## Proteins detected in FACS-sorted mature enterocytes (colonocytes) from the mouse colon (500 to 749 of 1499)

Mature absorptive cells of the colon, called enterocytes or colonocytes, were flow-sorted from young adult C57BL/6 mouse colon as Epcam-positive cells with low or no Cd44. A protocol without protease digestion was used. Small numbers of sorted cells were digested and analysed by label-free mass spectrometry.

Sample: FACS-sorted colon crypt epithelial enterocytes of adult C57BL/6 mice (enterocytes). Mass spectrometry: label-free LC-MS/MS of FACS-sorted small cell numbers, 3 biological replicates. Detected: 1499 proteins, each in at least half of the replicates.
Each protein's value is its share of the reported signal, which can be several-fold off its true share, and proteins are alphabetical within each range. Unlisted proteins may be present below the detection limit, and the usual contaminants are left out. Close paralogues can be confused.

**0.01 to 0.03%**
• Acad9 [Q8JZN5]
• Acin1 [Q9JIX8]
• Acox1 [Q9R0H0]
• Actr3 [Q99JY9]
• Add1 [Q9QYC0]
• Add3 [Q9QYB5]
• Aldh18a1 [Q9Z110]
• Anxa11 [P97384]
• Anxa5 [P48036]
• Ap1b1 [O35643]
• Apool [Q78IK4]
• Arf5 [P84084]
• Arhgap1 [Q5FWK3]
• Arpc3 [Q9JM76]
• Atp2b1 [G5E829]
• Atp5f1e [P56382]
• Atp5mg [Q9CPQ8]
• Atp6v1a [P50516]
• B4galnt2 [Q09199]
• Banf1 [O54962]
• Blvrb [Q923D2]
• Btf3 [Q64152]
• Calu [O35887]
• Capza1 [P47753]
• Capza2 [P47754]
• Cat [P24270]
• Cct7 [P80313]
• Cd2ap [Q9JLQ0]
• Cenpv [Q9CXS4]
• Ces1 [Q8VCC2]
• Ces2a [Q8QZR3]
• Cgn [P59242]
• Chga [P26339]
• Chmp4b [Q9D8B3]
• Ckap4 [Q8BMK4]
• Clint1 [Q99KN9]
• Cltb [Q6IRU5]
• Clybl [Q8R4N0]
• Cope [O89079]
• Copz1 [P61924]
• Coq9 [Q8K1Z0]
• Coro1b [Q9WUM3]
• Coro1c [Q9WUM4]
• Cse1l [Q9ERK4]
• Csnk2a1 [Q60737]
• Cth [Q8VCN5]
• Ctsd [P18242]
• Cttn [Q60598]
• Cyp2c55 [Q9D816]
• Dars1 [Q922B2]
• Dbt [P53395]
• Dctn2 [Q99KJ8]
• Ddx1 [Q91VR5]
• Ddx17 [Q501J6]
• Dhrs4 [Q99LB2]
• Dhx15 [O35286]
• Dpp3 [Q99KK7]
• Dync1i2 [O88487]
• Ech1 [O35459]
• Eftud2 [O08810]
• Eif1/Eif1b [P48024]
• Eif2s3x [Q9Z0N1]
• Eif3a [P23116]
• Eif3b [Q8JZQ9]
• Eif3i [Q9QZD9]
• Eif4a3 [Q91VC3]
• Eif4g1 [Q6NZJ6]
• Eif4h [Q9WUK2]
• Eif6 [O55135]
• Elavl1 [P70372]
• Entpd5 [Q9WUZ9]
• Erlin2 [Q8BFZ9]
• Erp44 [Q9D1Q6]
• Esd [Q9R0P3]
• Etfdh [Q921G7]
• Fam162a [Q9D6U8]
• Fau [P62862]
• Fbp2 [P70695]
• Fdps [Q920E5]
• Fkbp2 [P45878]
• Fubp1 [Q91WJ8]
• Fus [P56959]
• G3bp1 [P97855]
• G6pdx [Q00612]
• Galnt7 [Q80VA0]
• Gars1 [Q9CZD3]
• Gatd3 [Q9D172]
• Gcg [P55095]
• Gfus [P23591]
• Glod4 [Q9CPV4]
• Glrx5 [Q80Y14]
• Gnb2/Gnb4 [P62880]
• Golph3l [Q8R088]
• Gpa33 [Q9JKA5]
• Gpx2 [Q9JHC0]
• Grpel1 [Q99LP6]
• Gsr [P47791]
• Gsta3 [P30115]
• Hao2 [Q9NYQ2]
• Hdac1 [O09106]
• Hdgf [P51859]
• Hid1 [Q8R1F6]
• Hmga1 [P17095]
• Hnrnpul2 [Q00PI9]
• Hsd17b12 [O70503]
• Hsd17b4 [P51660]
• Iars2 [Q8BIJ6]
• Idh3g [P70404]
• Itgb4 [A2A863]
• Kgd4 [Q9CQX8]
• Lta4h [P24527]
• Maob [Q8BW75]
• Map2k1 [P31938]
• Mapre1 [Q61166]
• Mat2a [Q3THS6]
• Mcm3 [P25206]
• Mlec [Q6ZQI3]
• Mmut [P16332]
• Mta2 [Q9R190]
• Mybbp1a [Q7TPV4]
• Mydgf [Q9CPT4]
• Mylk [Q6PDN3]
• Ndufa12 [Q7TMF3]
• Ndufa13 [Q9ERS2]
• Ndufa2 [Q9CQ75]
• Ndufa5 [Q9CPP6]
• Ndufa6 [Q9CQZ5]
• Ndufb11 [O09111]
• Ndufb3 [Q9CQZ6]
• Ndufb6 [Q3UIU2]
• Ndufb8 [Q9D6J5]
• Ndufc2 [Q9CQ54]
• Ndufv1 [Q91YT0]
• Ndufv2 [Q9D6J6]
• Ndufv3 [Q8BK30]
• Nherf1 [P70441]
• Nolc1 [E9Q5C9]
• Nop56 [Q9D6Z1]
• Otc [P11725]
• Pafah1b3 [Q61205]
• Park7 [Q99LX0]
• Pcbp2 [Q61990]
• Pccb [Q99MN9]
• Pck2 [Q8BH04]
• Pdia5 [Q921X9]
• Pfkl [P12382]
• Pgls [Q9CQ60]
• Pgm1 [Q9D0F9]
• Pgrmc1 [O55022]
• Pklr [P53657]
• Plekha6 [Q7TQG1]
• Pmm2 [Q9Z2M7]
• Por [P37040]
• Ppa2 [Q91VM9]
• Ppif [Q99KR7]
• Prpf19 [Q99KP6]
• Prpf8 [Q99PV0]
• Psma3 [O70435]
• Psma4 [Q9R1P0]
• Psma5 [Q9Z2U1]
• Psmb4 [P99026]
• Psmb5 [O55234]
• Psmb6 [Q60692]
• Psmc1 [P62192]
• Psmc2 [P46471]
• Psmc4 [P54775]
• Psmc5 [P62196]
• Psmd7 [P26516]
• Psme2 [P97372]
• Pycr3 [Q9DCC4]
• Rab10/Rab13 [P61027]
• Rab1b [Q9D1G1]
• Rab8a [P55258]
• Raly [Q64012]
• Rap1b/Rap1a [Q99JI6]
• Rbbp7 [Q60973]
• Rcc1 [Q8VE37]
• Rnh1 [Q91VI7]
• Rpl10 [Q6ZWV3]
• Rpl13a [P19253]
• Rpl18a [P62717]
• Rpl21 [O09167]
• Rpl24 [Q8BP67]
• Rpl27a [P14115]
• Rpl38 [Q9JJI8]
• Rps12 [P63323]
• Rps15 [P62843]
• Rps15a [P62245]
• Rps17 [P63276]
• Rps21 [Q9CQR2]
• Rps23 [P62267]
• Rps24 [P62849]
• Rps5 [P97461]
• Rtcb [Q99LF4]
• Ruvbl2 [Q9WTM5]
• Sarnp [Q9D1J3]
• Sec31a [Q3UPL0]
• Serpinb5 [P70124]
• Sf3b1 [Q99NB9]
• Shmt1 [P50431]
• Slc16a1 [P53986]
• Slc25a10 [Q9QZD8]
• Slc25a24 [Q8BMD8]
• Snrnp200 [Q6P4T2]
• Snrnp70 [Q62376]
• Snrpb/Snrpn [P27048]
• Sod2 [P09671]
• Sord [Q64442]
• Spr [Q64105]
• Srrm2 [Q8BTI8]
• Srsf10 [Q9R0U0]
• Srsf2 [Q62093]
• Ssb [P32067]
• Ssr1 [Q9CY50]
• Ssr4 [Q62186]
• Stim1 [P70302]
• Stmn1 [P54227]
• Stt3a [P46978]
• Thrap3 [Q569Z6]
• Tjp2 [Q9Z0U1]
• Tln1 [P26039]
• Tm9sf2 [P58021]
• Tm9sf4 [Q8BH24]
• Tmod3 [Q9JHJ0]
• Tmt1b [Q9DD20]
• Tpd52 [Q62393]
• Tpm1 [P58771]
• Tpm4 [Q6IRU2]
• Tpt1 [P63028]
• Tuba4a [P68368]
• Twf1 [Q91YR1]
• Ube2v1 [Q9CZY3]
• Unc80 [Q8BLN6]
• Vamp3 [P63024]
• Vapb [Q9QY76]
• Vim [P20152]
• Ywhag [P61982]

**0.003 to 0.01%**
• Abat [P61922]
• Acss1 [Q99NB1]
• Adh5 [P28474]
• Akr1b8 [P45377]
• Akr7a2 [Q8CG76]
• Ccar2 [Q8VDP4]
• Cndp2 [Q9D1A2]
• Efhd2 [Q9D8Y0]
• Erp29 [P57759]
• Hsd17b2 [P51658]
• Nsfl1c [Q9CZ44]
• Snrpd3 [P62320]
• Vasp [P70460]